== Nondiscriminating glutamyl-tRNA synthetase EARS2, mitochondrial (Ears2) in Mus musculus [Q9CXJ1] ==

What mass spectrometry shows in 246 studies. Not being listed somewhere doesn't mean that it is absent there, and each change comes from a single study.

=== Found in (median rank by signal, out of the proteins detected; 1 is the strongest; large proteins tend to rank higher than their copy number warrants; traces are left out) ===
cardiomyocytes: #1300 of 5500 (3 studies, 800 to 1500)
hepatocytes: #1800 of 7100 (2 studies, 1800 to 1900)
MIN6 cells: #2300 of 8300 (1 study)
heart left ventricle: #1800 of 5000 (3 studies, 1000 to 2800)
skeletal muscle fibers: #1200 of 1800 (1 study)
Y1 cells: #1700 of 3400 (1 study)
left ventricle: #2000 of 4900 (4 studies, 1800 to 2100)
right ventricle: #2000 of 4900 (3 studies, 1800 to 2200)
NSC-34 cells: #2400 of 6300 (1 study)
left atrium: #2200 of 5300 (2 studies, 2100 to 2300)
MH22a cells: #2500 of 6300 (1 study)
heart: #2100 of 4400 (22 studies, middle half 1600 to 2500)
fibroblasts: #2900 of 7900 (1 study)
hepatoma cells: #3000 of 8600 (1 study)
nucleus accumbens: #2400 of 5400 (1 study)
kidney medullary cells: #2100 of 4200 (1 study)
diaphragm: #2600 of 6100 (1 study)
right atrium: #2500 of 5500 (2 studies, 2200 to 2700)
cortex: #2800 of 6700 (1 study)
pancreatic islets: #2900 of 7200 (4 studies, 2300 to 3200)
quadriceps muscle: #2400 of 4700 (2 studies, 1500 to 3200)
KPK cells: #2100 of 3700 (1 study)
KP-1 cells: #2100 of 3600 (1 study)
kidney tubules: #2700 of 6100 (2 studies, 2400 to 3100)
soleus muscle: #2500 of 4900 (4 studies, 1600 to 2800)
heart infarct border zone: #1900 of 2900 (1 study)
sperm: #2400 of 4600 (2 studies, 2400 to 2500)
small intestine: #2600 of 5200 (1 study)
brown adipose tissue: #2700 of 5400 (4 studies, 1200 to 3100)
pancreas: #3200 of 7400 (2 studies)
colon epithelium (Mus musculus with Citrobacter rodentium): #3000 of 6300 (1 study)
liver: #2800 of 5700 (52 studies, middle half 2200 to 3200)
LM3 cells: #2900 of 5800 (1 study)
proximal colon: #3000 of 5900 (1 study)
AML12 cells: #2900 of 5600 (2 studies, 1800 to 4000)
liver-recruited macrophages: #2600 of 4600 (1 study)
skeletal muscle: #2400 of 3800 (3 studies, 2200 to 3900)
intestinal epithelial cells: #3400 of 7300 (1 study)
Neuro-2a cells: #3400 of 7200 (2 studies, 2800 to 3900)
full-grown oocytes: #2600 of 4200 (1 study)
embryonic stem cells: #3400 of 6800 (9 studies, middle half 2800 to 3900)
gastrocnemius muscle: #2700 of 4300 (2 studies, 2300 to 3100)
mast cells: #3400 of 6600 (1 study)
blastocyst: #3100 of 5200 (2 studies, 2400 to 3700)
hippocampal neurons: #3600 of 7300 (2 studies, 3100 to 4100)
marginal zone B cells: #3000 of 4900 (1 study)
primary myoblasts: #3000 of 5000 (2 studies, 2600 to 3500)
splenic marginal zone B cells: #3000 of 4900 (1 study)
N9 microglia: #3400 of 6300 (1 study)
intestinal crypts: #2700 of 4100 (1 study)
mini-oocytes: #3300 of 6000 (1 study)
prefrontal cortex: #3200 of 5600 (2 studies, 2100 to 4300)
kidney: #3300 of 5900 (16 studies, middle half 3000 to 3700)
distal colon: #3400 of 6000 (1 study)
activated B cells: #3900 of 7800 (2 studies, 3400 to 4500)
activated CD4+ T cells: #3100 of 4800 (1 study)
MutuDC cells: #3200 of 5200 (1 study)
glomerulus: #3900 of 7400 (2 studies, 3700 to 4000)
IMG microglial cells: #4000 of 7700 (2 studies, 3200 to 4700)
Paneth cells: #3100 of 4600 (1 study)
gastruloids: #3200 of 5000 (1 study)
Paneth cells (Mus musculus with Salmonella enterica): #3100 of 4600 (1 study)
spermatogonia: #3500 of 5900 (2 studies, 2700 to 4400)
cancer-associated fibroblasts: #3400 of 5500 (1 study)
gastric epithelial cells: #3000 of 4400 (1 study)
cortical astrocytes: #3700 of 6500 (1 study)
striatum: #4000 of 7700 (2 studies, 3600 to 4500)
epididymal white adipose tissue: #3400 of 5300 (2 studies, 2900 to 3800)
brain: #3900 of 7100 (12 studies, middle half 3600 to 4500)
colon epithelial cells: #3900 of 6800 (3 studies, 2300 to 4300)
intestinal organoids: #3500 of 5300 (2 studies, 2900 to 4000)
B cells: #3900 of 6800 (2 studies, 3800 to 4000)
CGR8 cells: #3700 of 6000 (1 study)
stomach: #4100 of 7400 (2 studies, 3900 to 4300)
hypothalamus: #4000 of 7100 (3 studies, 2700 to 5000)
subcutaneous white adipose tissue: #3700 of 5900 (2 studies, 3300 to 4100)
embryo head: #4100 of 7400 (1 study)
brain endothelial cells: #4100 of 7200 (1 study)
preosteoclasts: #3600 of 5600 (1 study)
ileum: #3800 of 6100 (1 study)
cerebral cortex: #4100 of 7200 (3 studies, 3400 to 4600)
cortical neurons: #4500 of 8600 (1 study)
gonadal adipose tissue: #3900 of 6400 (1 study)
spinal cord stem cell cultures: #4300 of 7700 (1 study)
ML-1 cells: #4200 of 7100 (1 study)
podocytes: #4300 of 7400 (1 study)
cultured microglia: #4200 of 7000 (1 study)
thalamus: #4700 of 8800 (1 study)
large intestine: #4300 of 7300 (1 study)
somites: #4300 of 7500 (1 study)
embryonic fibroblasts: #4100 of 6800 (7 studies, 2200 to 5300)
subcutaneous adipose tissue: #4700 of 8700 (1 study)
lung fibroblasts: #4200 of 7100 (1 study)
AML cells: #3800 of 5600 (1 study)
spermatocytes: #4300 of 7000 (1 study)
hematopoietic progenitor cells: #4200 of 6600 (1 study)
mIMCD3 cells: #3800 of 5500 (1 study)
visceral adipose tissue: #4800 of 8700 (1 study)
jejunum: #4500 of 7600 (2 studies, 3800 to 5300)
anterior presomitic mesoderm: #4500 of 7500 (1 study)
small cell lung cancer cells: #4000 of 5700 (1 study)
forebrain: #4600 of 7600 (1 study)
BV-2 cells: #4500 of 7100 (2 studies, 3800 to 5200)
CD4+ T cells: #4500 of 7100 (3 studies, 3900 to 4500)
hippocampus: #4500 of 7000 (6 studies, 3000 to 5000)
primary neurons: #5200 of 9200 (1 study)
Th2 cells: #4700 of 7200 (1 study)
retina: #4700 of 7300 (1 study)
lymph node T cells: #4600 of 7000 (1 study)
adipose tissue: #4500 of 6500 (1 study)
spleen: #5100 of 8300 (3 studies, 4100 to 5200)
peritoneal macrophages: #4700 of 6800 (1 study)
pluripotent stem cells: #4800 of 7000 (1 study)
thoracic aorta: #5100 of 7900 (1 study)
colon: #5400 of 8800 (3 studies, 4400 to 5600)
round spermatids: #4900 of 7000 (1 study)
posterior presomitic mesoderm: #5000 of 7400 (1 study)
ovary: #5200 of 7900 (1 study)
testis: #5800 of 8400 (3 studies, 3600 to 6700)

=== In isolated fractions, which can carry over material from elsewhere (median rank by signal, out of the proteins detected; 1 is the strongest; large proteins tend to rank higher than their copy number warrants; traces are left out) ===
liver, extracellular matrix: #560 of 2800 (1 study)
heart, mitochondria: #660 of 3000 (1 study)
brown adipose tissue, mitochondria: #1200 of 4300 (1 study)

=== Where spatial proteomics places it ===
mitochondrion: liver, E14TG2a cells

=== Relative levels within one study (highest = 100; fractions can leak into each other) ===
kidney 100, lung 62, spleen 18
liver 100, kidney 83, brain 46
small intestine 100, heart 73, skeletal muscle 57, liver 56, down to lung 22
fractions of 4T1 cells: blebbisomes 100, motile vesicles 45, 2800 g pellet 21, large extracellular vesicles 13, down to small extracellular vesicles 12

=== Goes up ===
primary B cells from mouse lymph nodes | MYCi361 vs untreated, both activated | 2.4-fold (n=3)
mouse embryonic fibroblasts and early iPSC colonies during reprogramming with Yamanaka factors | CYLD-deficient vs wild-type, day 3 of reprogramming | 1.7-fold (n=3)
mouse embryonic fibroblasts and early iPSC colonies during reprogramming with Yamanaka factors | CYLD-deficient vs wild-type, day 4 of reprogramming | 1.7-fold (n=3)
mouse E14Tg2a embryonic stem cells | 2iL to serum/LIF for 7 days vs 2iL | 1.8-fold (n=3)
epiblast-like cells differentiated for 48 h from mouse J1 embryonic stem cells vs naive mouse J1 embryonic stem cells cultured in 2i/LIF | epiblast-like cells (48 h differentiation) vs naive embryonic stem cells, both wild type | 1.6-fold (n=3)
gastrocnemius muscle of adult male mice | muscle-specific Taz knockout vs wild type, both on high-fat control diet | 2-fold (n=5)
gastrocnemius muscle of adult male mice | muscle-specific Taz knockout vs wild type, both on high-fat diet with fish oil | 1.6-fold (n=4)
gastrocnemius muscle of adult male mice | COX10 knockout vs wild type | 2.1-fold (n=3)
ultrapure mitochondria isolated from hearts of 17-week-old mice | Ssbp1 knockout vs control | 1.3-fold (n=5)
Percoll-purified mitochondria from hearts of mice | Mterf4 knockout vs control | 1.8-fold (n=4)
Percoll-purified mitochondria from hearts of mice | Lrpprc knockout vs control | 1.6-fold (n=3)
kidney of C57BL/6J mice | 4 weeks vs 1 week of age | 1.9-fold (n=10)
liver tissue of adult male C57BL/6N mice on a high-fat diet | IMT vs vehicle, both on a high-fat diet | 1.7-fold (n=3)
liver of mice | liver-specific Lonp1 knockout vs wild type | 1.8-fold (n=3)
cultured NG2-positive pericytes from mouse skin | siRNA knockdown vs negative control siRNA | 1.8-fold (n=3)
YFP-high sorted Purkinje neurons of mice | Mfn2 knockout vs control, at 8 weeks | 2.7-fold (n=3)
subcutaneous white adipose tissue of male C57BL/6J mice | cold (5 °C) vs thermoneutral (30 °C), 3 weeks | 2-fold (n=5)

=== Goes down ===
primary B cells from mouse lymph nodes | activated vs naive | 4.2-fold (n=3)
B cells purified from lymph nodes of adult C57BL/6 mice | anti-CD40 (40 h) vs naive | 2-fold (n=3)
B cells purified from lymph nodes of adult C57BL/6 mice | anti-CD40 + IL-4 (40 h) vs naive | 2.6-fold (n=3)
B cells purified from lymph nodes of adult C57BL/6 mice | anti-IgM (40 h) vs naive | 2.9-fold (n=3)
B cells purified from lymph nodes of adult C57BL/6 mice | anti-IgM + anti-CD40 (40 h) vs naive | 2.6-fold (n=3); this study has 2 more such comparisons
single pre-implantation mouse embryos | mTOR inhibitor (5 days) vs normal E4.5 | 1.8-fold (n=4)
CD8+ T cells from wild-type mice | CD3/CD28 stimulation for 48 h vs not stimulated, Foxk1 knockout | 2.1-fold (n=4)
mouse embryonic stem cell-derived gastruloids | 48 h vs 0 h | 2.1-fold (n=3)
mouse embryonic stem cell-derived gastruloids | 72 h vs 0 h | 1.7-fold (n=3)
mouse embryonic stem cell-derived gastruloids | 96 h vs 0 h | 2.2-fold (n=3)
mouse embryonic stem cell-derived gastruloids | 120 h vs 0 h | 1.7-fold (n=3)
heart tissue of mice | heterozygous Chchd10 mutant knock-in vs wild type | 1.4-fold (n=4)
hearts of mice | AAV wild-type Rbm20 vs PBS, in wild-type mice | 1.6-fold (n=4)
immortalized mouse macrophages (wild type) | LPS (24 h) vs untreated | 3.6-fold (n=3)
lung tissue of mice | bleomycin-induced fibrosis at day 28 vs healthy day 0 | 1.7-fold (n=4)
cultured primary mouse mast cells | IgE and IL-4 vs untreated | 1.7-fold (n=4)
cultured primary mouse mast cells | IgE and IL-33 vs untreated | 1.8-fold (n=4)

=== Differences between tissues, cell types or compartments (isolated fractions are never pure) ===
Mus musculus | kidney vs brain | 1.8-fold higher (n=2)
Mus musculus | liver vs brain | 2.2-fold higher (n=2)
Mus musculus | lung vs kidney | 1.9-fold lower (n=3)
Mus musculus nuclear extract | lung vs liver, ZT7 | 4.1-fold lower (n=3)
Mus musculus nuclear extract | lung vs liver, ZT10 | 6.9-fold lower (n=3)